Title: Amino acids and acylcarnitines in white quadriceps muscle of wild-type mice

White portions of the quadriceps femoris were taken from wild-type male mice aged 45-50 days. The mice had been fasted overnight and were killed in the early morning. A targeted triple-quadrupole LC-MS/MS panel measured amino acids and their derivatives, free carnitine and short- to long-chain acylcarnitines. White quadriceps is dominated by fast, glycolytic fibres.

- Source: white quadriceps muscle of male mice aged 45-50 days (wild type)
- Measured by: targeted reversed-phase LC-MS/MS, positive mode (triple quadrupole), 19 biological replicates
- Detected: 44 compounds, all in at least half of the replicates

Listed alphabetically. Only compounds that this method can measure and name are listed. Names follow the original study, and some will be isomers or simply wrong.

- 1-Methylhistidine
- 3-Methylhistidine
- Alanine
- Aminoadipic acid
- Arginine
- Asparagine
- Aspartic acid
- beta-Alanine
- Betaine
- CAR 12:0
- CAR 14:0
- CAR 16:0
- CAR 18:0
- CAR 2:0
- CAR 3:0
- CAR 4:0
- CAR 4:0(3Me)
- CAR 6:0
- CAR 8:0
- Carnitine
- cis-4-Hydroxyproline
- Citrulline
- Creatine
- Dimethylglycine
- Glutamic acid
- Glutamine
- Glycine
- Histidine
- Leucine or Isoleucine
- Lysine
- Methionine
- N-Acetylaspartic acid
- N-Acetylglutamic acid
- Ornithine
- Phenylalanine
- Pipecolic acid
- Proline
- Pyroglutamic acid
- Serine
- Taurine
- Threonine
- Tryptophan
- Tyrosine
- Valine

The panel is small and targeted, so it covers selected amino acids, carnitine and acylcarnitines (C2 to C18) and a few osmolytes such as taurine, betaine and creatine rather than the muscle metabolome at large. Leucine and isoleucine are not resolved and are reported together.